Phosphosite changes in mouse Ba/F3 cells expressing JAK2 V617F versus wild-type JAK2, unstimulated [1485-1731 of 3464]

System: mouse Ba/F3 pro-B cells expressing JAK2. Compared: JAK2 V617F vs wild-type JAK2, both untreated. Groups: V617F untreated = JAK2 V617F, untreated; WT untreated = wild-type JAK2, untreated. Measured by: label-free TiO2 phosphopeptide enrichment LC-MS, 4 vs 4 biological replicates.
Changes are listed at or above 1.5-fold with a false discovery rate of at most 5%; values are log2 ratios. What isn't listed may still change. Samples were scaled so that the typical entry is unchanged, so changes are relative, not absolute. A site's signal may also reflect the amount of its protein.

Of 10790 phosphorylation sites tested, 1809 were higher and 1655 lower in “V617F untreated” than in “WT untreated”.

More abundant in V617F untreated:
Map4 T658 [P27546]: +1.5, 4/4 agree; Zfp36l2 S416 [P23949]: +1.5, 4/4 agree; C2cd5 S281 [Q7TPS5]: +1.5, 4/4 agree; Pip5k1c S554 [O70161]: +1.5, 4/4 agree; Ahctf1 S1541 [Q8CJF7]: +1.5, 3/3 agree; Arhgap28 S53 [Q8BN58]: +1.5, 4/4 agree; Txlna S515 [Q6PAM1]: +1.5, 3/3 agree; Numa1 S1774 [E9Q7G0]: +1.5, 4/4 agree; Gtpbp1 S580 [O08582]: +1.5, 4/4 agree; Phf3 S656 [B2RQG2]: +1.5, 4/4 agree; Ppp1r7 S12 [Q3UM45]: +1.5, 4/4 agree; Slc45a4 S41 [Q0P5V9]: +1.5, 4/4 agree; Gab2 S142 [Q9Z1S8]: +1.5, 4/4 agree; Huwe1 S2362 [Q7TMY8]: +1.5, 4/4 agree; Dcaf5 S632 [Q80T85]: +1.5, 4/4 agree; Ncapd2 S598 [Q8K2Z4]: +1.5, 4/4 agree; Myo9b S1043 [Q9QY06]: +1.5, 2/2 agree; Pikfyve S20 [Q9Z1T6]: +1.5, 4/4 agree; Psen2 S19 [Q61144]: +1.5, 4/4 agree; Larp4 S579 [Q8BWW4]: +1.5, 4/4 agree.
Nbas S472 [E9Q411]: +1.4, 4/4 agree; Epb4.1 S94 [A2A842]: +1.4, 4/4 agree; Phactr4 S335 and/or S337 [Q501J7]: +1.4, 4/4 agree; Sirt1 S531 [Q923E4]: +1.4, 4/4 agree; Ppp4r2 S226 [Q0VGB7]: +1.4, 4/4 agree; Atr S431 [Q9JKK8]: +1.4, 4/4 agree; Ccnyl1 S118 [D3YUJ3]: +1.4, 4/4 agree; Atrx S1906 [Q61687]: +1.4, 4/4 agree; Klf16 T51 [P58334]: +1.4, 4/4 agree; Klf16 T55 [P58334]: +1.4, 4/4 agree; Cracd S571 [Q5PR69]: +1.4, 4/4 agree; Acin1 S491 [Q9JIX8]: +1.4, 4/4 agree; Usp10 S208 [P52479]: +1.4, 4/4 agree; Kif20b S950 [Q80WE4]: +1.4, 4/4 agree; Tut4 S176 [B2RX14]: +1.4, 3/3 agree; Itpkb S42 and/or S48 [B2RXC2]: +1.4, 4/4 agree; Kdm2a S731 [P59997]: +1.4, 4/4 agree; Nfkb1 T942 [P25799]: +1.4, 4/4 agree; Nfkb1 S940 [P25799]: +1.4, 4/4 agree; Bard1 S378 [O70445]: +1.4, 4/4 agree.
Grb7 S75 [Q03160]: +1.4, 4/4 agree; Srrm2 S402 [Q8BTI8]: +1.4, 4/4 agree; Sirt1 S532 [Q923E4]: +1.4, 4/4 agree; Adgrg1 S684 [Q8K209]: +1.4, 4/4 agree; Fkbp15 S1159 [Q6P9Q6]: +1.4, 4/4 agree; Luc7l3 S115 [Q5SUF2]: +1.4, 4/4 agree; Vps13a S845 [Q5H8C4]: +1.4, 4/4 agree; Dsn1 S75 [Q9CYC5]: +1.4, 4/4 agree; Glyr1 S130 [Q922P9]: +1.4, 4/4 agree; Wdr81 S1570 [Q5ND34]: +1.4, 4/4 agree; Ddx39a S37 [Q8VDW0]: +1.4, 4/4 agree; Utp20 S1733 [Q5XG71]: +1.4, 4/4 agree; Atp7a S1460 [Q64430]: +1.4, 4/4 agree; Usp37 S652 [Q8C0R0]: +1.4, 4/4 agree; Abl2 S785 [Q4JIM5]: +1.4, 4/4 agree; Mkrn2 S139 [Q9ERV1]: +1.4, 4/4 agree; Brca1 S1533 [P48754]: +1.4, 4/4 agree; Zyx S272 [Q62523]: +1.4, 4/4 agree; Thoc5 S314 [Q8BKT7]: +1.4, 4/4 agree; Fam8a1 S27 [Q3URQ4]: +1.4, 3/3 agree.
Kif4 S1224 [P33174]: +1.4, 4/4 agree; Dennd4a S1099 [E9Q8V6]: +1.4, 2/2 agree; Pom121 S373 [Q8K3Z9]: +1.4, 4/4 agree; Net1 S78 and/or S81 [Q9Z206]: +1.4, 4/4 agree; Ndrg3 S335 [Q9QYF9]: +1.4, 3/3 agree; Pbrm1 S353 and/or S355 [Q8BSQ9]: +1.4, 4/4 agree; Ppp6r1 S530 [Q7TSI3]: +1.4, 4/4 agree; Ppp6r1 S529 [Q7TSI3]: +1.4, 4/4 agree; Acd S313 [Q5EE38]: +1.4, 4/4 agree; Nifk T257 and/or T261 [Q91VE6]: +1.4, 4/4 agree; Ilrun S265 [Q3TT38]: +1.4, 3/3 agree; Zc3hav1 S347 [Q3UPF5]: +1.4, 2/2 agree; Ofd1 S829 [Q80Z25]: +1.4, 2/2 agree; Huwe1 S2365 [Q7TMY8]: +1.4, 4/4 agree; Tbc1d17 S608 [Q8BYH7]: +1.4, 3/3 agree; Shkbp1 T636 [Q6P7W2]: +1.4, 2/2 agree; Usp24 S2078 [B1AY13]: +1.4, 3/3 agree; Med1 S1481 [Q925J9]: +1.4, 4/4 agree; Adgrg1 S681 [Q8K209]: +1.4, 4/4 agree; Ranbp3 T56 [Q9CT10]: +1.4, 3/3 agree.
Zc3hav1 S344 [Q3UPF5]: +1.4, 4/4 agree; Slc31a2 T75 and/or S77 [Q9CPU9]: +1.4, 4/4 agree.

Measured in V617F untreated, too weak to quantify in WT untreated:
Maea S311 [Q4VC33]: 4/4 replicates; Ccnd3 S279 [P30282]: 4/4 replicates; Fgd3 S543 [O88842]: 4/4 replicates; Rasal1 S392 [Q9Z268]: 4/4 replicates; Nol8 S725 and/or S728 [Q3UHX0]: 4/4 replicates; Nbn S645 [Q9R207]: 4/4 replicates; Dcp1a S162 [Q91YD3]: 4/4 replicates; Cblb T527 [Q3TTA7]: 4/4 replicates; Cic S454 and/or S457 [Q924A2]: 4/4 replicates; Cpeb4 S255 [Q7TN98]: 4/4 replicates; Tmf1 S326 [B9EKI3]: 4/4 replicates; Tmf1 S329 [B9EKI3]: 4/4 replicates; Cndp2 S370 [Q9D1A2]: 4/4 replicates; Kri1 S220 [Q8VDQ9]: 4/4 replicates; Atrx S2072 [Q61687]: 4/4 replicates; Sp110 S322 [Q8BVK9]: 4/4 replicates; Golga3 S1384 [P55937]: 4/4 replicates; Ell2 S315 [Q3UKU1]: 4/4 replicates; Uncharacterized protein C19orf44 homolog (Q922C1 S380): 4/4 replicates; Nop56 S521 [Q9D6Z1]: 4/4 replicates.
Ncaph2 S280 [Q8BSP2]: 4/4 replicates; Lyar S253 [Q08288]: 4/4 replicates; Ptbp1 S499 [P17225]: 4/4 replicates; Nup88 S710 [Q8CEC0]: 4/4 replicates; Nvl S184 [Q9DBY8]: 4/4 replicates; Nbn S638 [Q9R207]: 4/4 replicates; Zeb2 S1122 [Q9R0G7]: 4/4 replicates; Tomm20 S138 [Q9DCC8]: 4/4 replicates; Mllt6 S336 [B1AR09]: 4/4 replicates; Acaca S79 [Q5SWU9]: 4/4 replicates; Spns2 S63 [Q91VM4]: 4/4 replicates; Spns2 T59 [Q91VM4]: 4/4 replicates; Lrrc42 S399 [Q8R2U7]: 4/4 replicates; Prrc2a T995 [Q7TSC1]: 4/4 replicates; Nsd3 S590 [Q6P2L6]: 4/4 replicates; Tank S258 and/or S261 [P70347]: 4/4 replicates; Mast2 S149 [Q60592]: 4/4 replicates; Igbp1 S4 [Q61249]: 4/4 replicates; Bptf S2264 [A2A654]: 4/4 replicates; Myo15b S518 [F6V1P1]: 4/4 replicates.
Shank3 S394 [Q4ACU6]: 4/4 replicates; Tnrc18 S2681 [Q80WC3]: 4/4 replicates; Psme4 S1121 [Q5SSW2]: 4/4 replicates; Anp32b S72 [Q9EST5]: 4/4 replicates; Cdca3 S197 and/or S207 [Q99M54]: 4/4 replicates; Nfatc1 S226 [O88942]: 4/4 replicates; Mdc1 S1286 and/or T1290 [Q5PSV9]: 4/4 replicates; Rbsn S229 and/or S232 [Q80Y56]: 4/4 replicates; Pcm1 S121 [Q9R0L6]: 4/4 replicates; Arhgef7 S776 [Q9ES28]: 4/4 replicates; Cd74 S9 [P04441]: 4/4 replicates; Nelfa S225 [Q8BG30]: 4/4 replicates; Hspe1 S51 [Q64433]: 4/4 replicates; Usp5 S783 [P56399]: 4/4 replicates; Cep131 S78 [Q62036]: 4/4 replicates; Uimc1 S44 and/or S46 [Q5U5Q9]: 4/4 replicates; Srgap2 S691 [Q91Z67]: 4/4 replicates; Ehmt2 S172 [Q9Z148]: 4/4 replicates; Nolc1 S275 [E9Q5C9]: 4/4 replicates; Bcl9 S102 [Q9D219]: 4/4 replicates.
Kat6a S1860 [Q8BZ21]: 4/4 replicates; Mki67 S591 [E9PVX6]: 4/4 replicates; Atad5 S118 [Q4QY64]: 4/4 replicates; Ccdc88a T1421 [Q5SNZ0]: 4/4 replicates; Polr1a S176 [O35134]: 4/4 replicates; Capzb S263 [P47757]: 4/4 replicates; Vma22 S100 [Q8VE99]: 4/4 replicates; Eya3 S375 [P97480]: 4/4 replicates; H1-3 S56 [P43277]: 4/4 replicates; Akap11 S133 [E9Q777]: 4/4 replicates; Hint2 S52 [Q9D0S9]: 4/4 replicates; Mki67 S1701 [E9PVX6]: 4/4 replicates; Fkbp15 S1018 [Q6P9Q6]: 4/4 replicates; Macf1 S200 [Q69ZZ9]: 4/4 replicates; Pdzd2 S2288 [E9Q1M1]: 4/4 replicates; Ankle2 S266 [Q6P1H6]: 4/4 replicates; Gak S73 [Q99KY4]: 4/4 replicates; Sos1 T1208 [Q62245]: 4/4 replicates; Znf638 S373 [Q61464]: 4/4 replicates; Smg6 S239 [P61406]: 4/4 replicates.
Chd7 S2226 [A2AJK6]: 4/4 replicates; Ralgapa1 S733 [Q6GYP7]: 4/4 replicates.

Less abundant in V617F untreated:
Pak1ip1 S361 [Q9DCE5]: -1.4, 4/4 agree; Polr2a S1871 [P08775]: -1.4, 4/4 agree; Mrtfa S371 [Q8K4J6]: -1.4, 2/2 agree; Bap1 T516 [Q99PU7]: -1.4, 4/4 agree; Khsrp S481 [Q3U0V1]: -1.4, 4/4 agree; Rbm26 S127 [Q6NZN0]: -1.4, 4/4 agree; Rab44 S436 [Q8CB87]: -1.4, 3/3 agree; Lrrfip1 S605 [Q3UZ39]: -1.4, 4/4 agree; Fam91a1 S671 [Q3UVG3]: -1.4, 4/4 agree; Cwc22 S93 [Q8C5N3]: -1.4, 4/4 agree; Mycbp2 S2884 [Q7TPH6]: -1.4, 4/4 agree; Tiam1 S356 [Q60610]: -1.4, 4/4 agree; Spn S357 [P15702]: -1.4, 4/4 agree; Cblb S480 [Q3TTA7]: -1.4, 4/4 agree; Ddx23 S108 [D3Z0M9]: -1.4, 4/4 agree; Myo15b T559 [F6V1P1]: -1.4, 2/2 agree; Srrm1 T666 [Q52KI8]: -1.4, 4/4 agree; Rbbp6 S1535 [P97868]: -1.4, 4/4 agree; Fancg S3 [Q9EQR6]: -1.4, 4/4 agree; Helb S1026 [Q6NVF4]: -1.4, 2/2 agree; Srrm2 S1179 [Q8BTI8]: -1.4, 4/4 agree.
Csnk1e S363 [Q9JMK2]: -1.4, 3/3 agree; Fyb1 S28 [O35601]: -1.4, 4/4 agree; Chd3 S1653 [B1AR17]: -1.4, 4/4 agree; Srsf9 S217 [Q9D0B0]: -1.4, 4/4 agree; Sorbs1 S1209 [Q62417]: -1.4, 4/4 agree; Llgl1 S989 [Q80Y17]: -1.4, 4/4 agree; Dclre1c S527 [Q8K4J0]: -1.4, 2/2 agree; Nherf1 S294 [P70441]: -1.4, 2/2 agree; Tcp11l2 S16 [Q8K1H7]: -1.4, 2/2 agree; Gmip T438 [Q6PGG2]: -1.4, 2/2 agree; Akap17b S704 [A2A3V1]: -1.4, 4/4 agree; Ptpn7 S93 [Q8BUM3]: -1.4, 4/4 agree; Arid4a S1144 and/or T1148 [F8VPQ2]: -1.4, 3/3 agree; Dclre1a S530 [Q9JIC3]: -1.4, 4/4 agree; Pak6 S363 [Q3ULB5]: -1.4, 4/4 agree; Kdm3b S552 [Q6ZPY7]: -1.4, 3/3 agree; Reps1 S561 [O54916]: -1.4, 4/4 agree; Impdh2 S159 [P24547]: -1.4, 3/3 agree; Apobr S484 [Q8VBT6]: -1.4, 4/4 agree; Ptpn21 S577 [Q62136]: -1.4, 4/4 agree; Sipa1l1 S1712 [Q8C0T5]: -1.4, 4/4 agree.
Nfic S333 [P70255]: -1.4, 4/4 agree; Chaf1a S51 [Q9QWF0]: -1.4, 3/3 agree; Ppme1 S243 [Q8BVQ5]: -1.4, 4/4 agree; Fam117a S305 [Q7TNF9]: -1.4, 4/4 agree; Supt16h S1039 [Q920B9]: -1.4, 4/4 agree; Slu7 S215 [Q8BHJ9]: -1.4, 4/4 agree; Adnp S959 and/or S961 [Q9Z103]: -1.4, 3/3 agree; Dennd4a S729 [E9Q8V6]: -1.4, 4/4 agree; Cd44 S771 [P15379]: -1.4, 3/3 agree; Bap1 S519 [Q99PU7]: -1.4, 4/4 agree; Epb41l2 S698 [O70318]: -1.4, 4/4 agree; Plekhm1 S491 [Q7TSI1]: -1.4, 4/4 agree; Ssh2 S461 [Q5SW75]: -1.4, 4/4 agree; Ampd2 S113 [Q9DBT5]: -1.3, 4/4 agree; Srrm2 S1058 [Q8BTI8]: -1.3, 4/4 agree; Atad2 S780 [Q8CDM1]: -1.3, 4/4 agree; Vrk3 S111 [Q8K3G5]: -1.3, 2/2 agree; Esyt2 S663 [Q3TZZ7]: -1.3, 4/4 agree; Srpk1 S311 [O70551]: -1.3, 4/4 agree; Rbm33 S1002 [Q9CXK9]: -1.3, 4/4 agree; Ttc7a S690 and/or T693 [Q8BGB2]: -1.3, 4/4 agree.
Cmtm7 S5 [Q9ESD6]: -1.3, 2/2 agree; Sf3b1 T223 [Q99NB9]: -1.3, 4/4 agree; Arl6ip6 S80 [Q8BH07]: -1.3, 4/4 agree; Usp35 S929 [M0QWN7]: -1.3, 3/3 agree; Fosl2 S19 [P47930]: -1.3, 3/3 agree; Eif4enif1 S949 [Q9EST3]: -1.3, 4/4 agree; Bri3bp S250 [Q8BXV2]: -1.3, 4/4 agree; Hdgfl2 S661 [Q3UMU9]: -1.3, 4/4 agree; Maskbp3 S558 [F6RUI8]: -1.3, 3/3 agree; Pdha1 S232 [P35486]: -1.3, 4/4 agree; Zc3h12a S394 [Q5D1E7]: -1.3, 3/3 agree; Sipa1l1 S1384 [Q8C0T5]: -1.3, 4/4 agree; Sf3b1 T227 [Q99NB9]: -1.3, 4/4 agree; Clasp2 S542 [Q8BRT1]: -1.3, 3/3 agree; Zc3h13 S209 [E9Q784]: -1.3, 4/4 agree; Zc3h18 S852 [Q0P678]: -1.3, 4/4 agree; Peak1 S1410 [Q69Z38]: -1.3, 4/4 agree; Ppia S52 [P17742]: -1.3, 3/3 agree; Chd3 S1657 [B1AR17]: -1.3, 4/4 agree; Zc3h13 S703 [E9Q784]: -1.3, 4/4 agree.